# Daphnia magna Maleylacetoacetate isomerase (APZ42_013590) [A0A162QN28]

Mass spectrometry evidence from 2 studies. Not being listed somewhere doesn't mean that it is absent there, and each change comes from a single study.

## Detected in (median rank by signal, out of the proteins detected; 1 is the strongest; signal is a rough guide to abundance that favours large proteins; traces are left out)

• whole body: rank 560 of 4400 (1 study)
• gut: rank 1600 of 5000 (1 study)
• whole organism: rank 1200 of 2300 (1 study)